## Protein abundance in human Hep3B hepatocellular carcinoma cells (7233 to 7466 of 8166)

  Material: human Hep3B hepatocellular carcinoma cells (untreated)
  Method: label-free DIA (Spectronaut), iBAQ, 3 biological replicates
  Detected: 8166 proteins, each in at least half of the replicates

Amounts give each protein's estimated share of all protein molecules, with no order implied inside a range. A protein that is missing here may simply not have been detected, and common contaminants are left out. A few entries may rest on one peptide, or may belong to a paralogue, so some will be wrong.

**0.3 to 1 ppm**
Symbol	Protein
ABCG2	Broad substrate specificity ATP-binding cassette transporter ABCG2
ABHD5	1-acylglycerol-3-phosphate O-acyltransferase ABHD5
ABLIM3	Actin-binding LIM protein 3
ABRAXAS1	BRCA1-A complex subunit Abraxas 1
ACOT4	Peroxisomal succinyl-coenzyme A thioesterase
ADAMTSL4	ADAMTS-like protein 4
AGTR1	Type-1 angiotensin II receptor
AKR1D1	Aldo-keto reductase family 1 member D1
ALDH8A1	2-aminomuconic semialdehyde dehydrogenase
ALG6	Dolichyl pyrophosphate Man9GlcNAc2 alpha-1,3-glucosyltransferase
ANGEL2	Protein angel homolog 2
ANKRD44	Serine/threonine-protein phosphatase 6 regulatory ankyrin repeat subunit B
AP5M1	AP-5 complex subunit mu-1
APBB1	Amyloid beta precursor protein binding family B member 1
ARHGAP19	Rho GTPase-activating protein 19
ARHGAP21	Rho GTPase-activating protein 21
ARHGAP24	Rho GTPase-activating protein 24
ARMC5	Armadillo repeat-containing protein 5
ARMH3	Armadillo-like helical domain-containing protein 3
ASXL1	Polycomb group protein ASXL1
ATG14	Beclin 1-associated autophagy-related key regulator
ATG2B	Autophagy-related protein 2 homolog B
ATP7A	Copper-transporting ATPase 1
ATP7B	Copper-transporting ATPase 2
ATXN1L	Ataxin-1-like
B4GALT3	Beta-1,4-galactosyltransferase 3
B4GALT5	Beta-1,4-galactosyltransferase 5
BRSK2	Serine/threonine-protein kinase BRSK2
BTBD10	BTB/POZ domain-containing protein 10
BTN3A3	Butyrophilin subfamily 3 member A3
CACUL1	CDK2-associated and cullin domain-containing protein 1
CAMKMT	Calmodulin-lysine N-methyltransferase
CARD9	Caspase recruitment domain-containing protein 9
CCDC32	Coiled-coil domain-containing protein 32
CCDC80	Coiled-coil domain-containing protein 80
CCNC	Cyclin-C
CCPG1	Cell cycle progression protein 1
CEP135	Centrosomal protein of 135 kDa
CEP350	Centrosome-associated protein 350
CNNM4	Metal transporter CNNM4
CNST	Consortin
COP1	E3 ubiquitin-protein ligase COP1
CTSV	Cathepsin L2
DBNDD1	Dysbindin domain-containing protein 1
DCAF15	DDB1- and CUL4-associated factor 15
DDHD1	Phospholipase DDHD1
DENND3	DENN domain-containing protein 3
DEPDC1B	DEP domain-containing protein 1B
DGKQ	Diacylglycerol kinase theta
DGLUCY	D-glutamate cyclase, mitochondrial
DOCK6	Dedicator of cytokinesis protein 6
DOCK8	Dedicator of cytokinesis protein 8
DTWD1	tRNA-uridine aminocarboxypropyltransferase 1
DUSP6	Dual specificity protein phosphatase 6
DYNC2I2	Cytoplasmic dynein 2 intermediate chain 2
DYNLT2B	Dynein light chain Tctex-type protein 2B
EFNB1	Ephrin-B1
ENC1	Ectoderm-neural cortex protein 1
ENKD1	Enkurin domain-containing protein 1
ERCC6	Chimeric ERCC6-PGBD3 protein
ESCO2	N-acetyltransferase ESCO2
ETV3	ETS translocation variant 3
EVL	Ena/VASP-like protein
EXPH5	Exophilin-5
FAM184A	Protein FAM184A
FAM222B	Protein FAM222B
FBXL19	F-box/LRR-repeat protein 19
FBXL20	F-box/LRR-repeat protein 20
FBXO6	F-box only protein 6
FGFRL1	Fibroblast growth factor receptor-like 1
FLT1	Vascular endothelial growth factor receptor 1
FMNL3	Formin-like protein 3
FNIP2	Folliculin-interacting protein 2
FSD1	Fibronectin type III and SPRY domain-containing protein 1
GARRE1	Granule associated Rac and RHOG effector protein 1
GFOD2	Glucose-fructose oxidoreductase domain-containing protein 2
GGNBP2	Gametogenetin-binding protein 2
GJC1	Gap junction gamma-1 protein
GPN2	GPN-loop GTPase 2
GPRIN1	G protein-regulated inducer of neurite outgrowth 1
GRAMD1A	Protein Aster-A
GYG2	Glycogenin-2
GZF1	GDNF-inducible zinc finger protein 1
HEATR5A	HEAT repeat-containing protein 5A
HES1	Transcription factor HES-1
HLA-H	Putative HLA class I histocompatibility antigen, alpha chain H
HOMEZ	Homeobox and leucine zipper protein Homez
HOXA5	Homeobox protein Hox-A5
HSPBAP1	HSPB1-associated protein 1
JADE2	E3 ubiquitin-protein ligase Jade-2
KANSL2	KAT8 regulatory NSL complex subunit 2
KCTD7	BTB/POZ domain-containing protein KCTD7
KDM6A	Lysine-specific demethylase 6A
KLHL11	Kelch-like protein 11
KMT2D	Histone-lysine N-methyltransferase 2D
LCAT	Phosphatidylcholine-sterol acyltransferase
LEG1	Protein LEG1 homolog
LPIN3	Phosphatidate phosphatase LPIN3
LRRC41	Leucine-rich repeat-containing protein 41
LRRC8E	Volume-regulated anion channel subunit LRRC8E
LSM11	U7 snRNA-associated Sm-like protein LSm11
MAML1	Mastermind-like protein 1
MARCHF7	E3 ubiquitin-protein ligase MARCHF7
MASP1	Mannan-binding lectin serine protease 1
MATN3	Matrilin-3
MBTPS2	Membrane-bound transcription factor site-2 protease
MCC	Colorectal mutant cancer protein
MCUR1	Mitochondrial calcium uniporter regulator 1
MED13	Mediator of RNA polymerase II transcription subunit 13
MEX3C	RNA-binding E3 ubiquitin-protein ligase MEX3C
MLX	Max-like protein X
MMRN2	Multimerin-2
MOXD1	DBH-like monooxygenase protein 1
MTMR3	Phosphatidylinositol-3,5-bisphosphate 3-phosphatase MTMR3
MTRF1	Peptide chain release factor 1, mitochondrial
MUC19	Mucin-19
MYT1L	Myelin transcription factor 1-like protein
MZT2A	Mitotic-spindle organizing protein 2A
NAA80	N-alpha-acetyltransferase 80
NACC2	Nucleus accumbens-associated protein 2
NBEAL1	Neurobeachin-like protein 1
NCKAP5L	Nck-associated protein 5-like
NDFIP2	NEDD4 family-interacting protein 2
NDUFV3	NADH dehydrogenase [ubiquinone] flavoprotein 3, mitochondrial
NEGR1	Neuronal growth regulator 1
NEIL3	Endonuclease 8-like 3
NEK4	Serine/threonine-protein kinase Nek4
NEURL4	Neuralized-like protein 4
NLRP2	NACHT, LRR and PYD domains-containing protein 2
NOTCH2	Neurogenic locus notch homolog protein 2
NRDE2	Nuclear exosome regulator NRDE2
NTHL1	Endonuclease III-like protein 1
P3H3	Prolyl 3-hydroxylase 3
PABPC5	Polyadenylate-binding protein 5
PAK6	Serine/threonine-protein kinase PAK 6
PCDHGB4	Protocadherin gamma-B4
PCGF2	Polycomb group RING finger protein 2
PCSK6	Proprotein convertase subtilisin/kexin type 6
PDP2	[Pyruvate dehydrogenase [acetyl-transferring]]-phosphatase 2, mitochondrial
PEAK1	Inactive tyrosine-protein kinase PEAK1
PJA2	E3 ubiquitin-protein ligase Praja-2
PKNOX1	Homeobox protein PKNOX1
PLEKHF1	Pleckstrin homology domain-containing family F member 1
PLXNA4	Plexin-A4
PLXNB1	Plexin-B1
PMS2CL	Protein PMS2CL
PNPLA8	Calcium-independent phospholipase A2-gamma
POLR3GL	DNA-directed RNA polymerase III subunit RPC7-like
PPM1M	Protein phosphatase 1M
PREX2	Phosphatidylinositol 3,4,5-trisphosphate-dependent Rac exchanger 2 protein
PYGM	Glycogen phosphorylase, muscle form
R3HCC1L	Coiled-coil domain-containing protein R3HCC1L
RAB3IL1	Guanine nucleotide exchange factor for Rab-3A
RAD17	Cell cycle checkpoint protein RAD17
RAD54L2	Helicase ARIP4
RALGAPA1	Ral GTPase-activating protein subunit alpha-1
RAPGEF1	Rap guanine nucleotide exchange factor 1
RB1	Retinoblastoma-associated protein
RCHY1	RING finger and CHY zinc finger domain-containing protein 1
RGS3	Regulator of G-protein signaling 3
RHBDF2	Inactive rhomboid protein 2
RMDN2	Regulator of microtubule dynamics protein 2
RPL36A	Large ribosomal subunit protein eL42
SARAF	Store-operated calcium entry-associated regulatory factor
SATB2	DNA-binding protein SATB2
SELENOO	Protein adenylyltransferase SelO, mitochondrial
SENP6	Sentrin-specific protease 6
SH2D5	SH2 domain-containing protein 5
SIPA1L1	Signal-induced proliferation-associated 1-like protein 1
SLC19A2	Thiamine transporter 1
SLC20A1	Sodium-dependent phosphate transporter 1
SLC23A2	Solute carrier family 23 member 2
SLC25A12	Electrogenic aspartate/glutamate antiporter SLC25A12, mitochondrial
SLC25A17	Peroxisomal membrane protein PMP34
SLC25A25	Mitochondrial adenyl nucleotide antiporter SLC25A25
SLC41A3	Solute carrier family 41 member 3
SLC6A14	Sodium- and chloride-dependent neutral and basic amino acid transporter B(0+)
SLC9A6	Sodium/hydrogen exchanger 6
SLIT1	Slit homolog 1 protein
SNAPC1	snRNA-activating protein complex subunit 1
SNAPC2	snRNA-activating protein complex subunit 2
SNX16	Sorting nexin-16
SP8	Transcription factor Sp8
SPG11	Spatacsin
SS18L1	Calcium-responsive transactivator
SSTR2	Somatostatin receptor type 2
SSX2IP	Afadin- and alpha-actinin-binding protein
ST7	Suppressor of tumorigenicity 7 protein
SUV39H1	Histone-lysine N-methyltransferase SUV39H1
TBC1D2	TBC1 domain family member 2A
TBC1D2B	TBC1 domain family member 2B
TCEAL3	Transcription elongation factor A protein-like 3
TEAD3	Transcriptional enhancer factor TEF-5
TEAD4	Transcriptional enhancer factor TEF-3
TEN1	CST complex subunit TEN1
THY1	Thy-1 membrane glycoprotein
TMC6	Transmembrane channel-like protein 6
TMCC1	Transmembrane and coiled-coil domains protein 1
TMEM242	Transmembrane protein 242
TMEM35B	Transmembrane protein 35B
TNRC6C	Trinucleotide repeat-containing gene 6C protein
TNS2	Tensin-2
TPBG	Trophoblast glycoprotein
TRAF4	TNF receptor-associated factor 4
TROAP	Tastin
TRPC4AP	Short transient receptor potential channel 4-associated protein
TTC9	Tetratricopeptide repeat protein 9A
TYSND1	Peroxisomal leader peptide-processing protease
UBASH3A	Ubiquitin-associated and SH3 domain-containing protein A
UBE2J2	Ubiquitin-conjugating enzyme E2 J2
USP33	Ubiquitin carboxyl-terminal hydrolase 33
UVSSA	UV-stimulated scaffold protein A
VPS8	Vacuolar protein sorting-associated protein 8 homolog
WASF3	Actin-binding protein WASF3
WDSUB1	WD repeat, SAM and U-box domain-containing protein 1
XRCC3	DNA repair protein XRCC3
XYLT2	Xylosyltransferase 2
YDJC	Carbohydrate deacetylase
ZBTB1	Zinc finger and BTB domain-containing protein 1
ZBTB43	Zinc finger and BTB domain-containing protein 43
ZER1	Protein zer-1 homolog
ZFP64	Zinc finger protein 64
ZKSCAN8	Zinc finger protein with KRAB and SCAN domains 8
ZNF124	Zinc finger protein 124
ZNF292	Zinc finger protein 292
ZNF595	Zinc finger protein 595
ZNF639	Zinc finger protein 639
ZNF644	Zinc finger protein 644
ZNF670	Zinc finger protein 670
ZNF770	Zinc finger protein 770
ZNF8	Zinc finger protein 8
ZSCAN21	Zinc finger and SCAN domain-containing protein 21
ZSCAN26	Zinc finger and SCAN domain-containing protein 26
ZSWIM8	Zinc finger SWIM domain-containing protein 8